== dmlA (D-malate dehydrogenase [decarboxylating]) in Escherichia coli ==

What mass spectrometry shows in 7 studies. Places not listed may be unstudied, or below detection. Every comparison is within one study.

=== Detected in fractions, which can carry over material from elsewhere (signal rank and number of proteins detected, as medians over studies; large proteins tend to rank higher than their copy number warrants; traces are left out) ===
• cultured cells, Tris-soluble fraction — rank 250 of 830 (1 study)

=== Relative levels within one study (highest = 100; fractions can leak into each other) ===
• fractions of cultured cells: Tris/SDS-soluble fraction 100, Tris-soluble fraction 65, Tris/Triton X-100-soluble fraction 38

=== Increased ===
• early stationary phase vs exponential phase — Escherichia coli K-12 DH5α cells grown in M9LB medium — 3.5× (n=3)
• early stationary phase vs exponential phase — OOPS interphase (protein-RNA adducts) from UV-cross-linked Escherichia coli K-12 DH5α cells grown in M9LB medium — 2.4× (n=3)
• Resc4 expression vs natural metC expression — soluble fraction of E. coli delta metC cells grown in minimal medium to stationary phase — 2× (n=3)

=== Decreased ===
• editing-deficient IleRS vs wild-type IleRS, both with clpB deletion and valine added — Escherichia coli K-12 cells — quantified only in wt Val (n=4)
• periplasmic hGH production (Hbp signal peptide) vs empty vector — Escherichia coli W3110 Δrha cells carrying a rhamnose-inducible expression vector, grown in LB — quantified only in empty vector (n=3)
• periplasmic hGH production (OmpA signal peptide) vs empty vector — Escherichia coli W3110 Δrha cells carrying a rhamnose-inducible expression vector, grown in LB — quantified only in empty vector (n=3)
• periplasmic hGH production (PhoA signal peptide) vs empty vector — Escherichia coli W3110 Δrha cells carrying a rhamnose-inducible expression vector, grown in LB — quantified only in empty vector (n=3)
• 90 min outgrowth vs stationary phase (0 min) — Escherichia coli K-12 cells growing in LB — 3× (n=2)
• exponential phase vs lag phase — Escherichia coli K-12 DH5α cells grown in M9LB medium — 1.8× (n=3)
• K4M* strain vs K4e parental strain, during mevalonate production — engineered formatotrophic Escherichia coli K4 strains carrying the mevalonate pathway plasmid — 1.9× (n=4)
• evolved K4Me1 vs K4e parental strain, during mevalonate production — engineered formatotrophic Escherichia coli K4 strains carrying the mevalonate pathway plasmid — 2.2× (n=4)

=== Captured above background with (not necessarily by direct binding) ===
• Resc4 pull-down vs column without bait — soluble lysate of Escherichia coli on Ni-NTA columns — quantified only in Resc4 bait (n=2)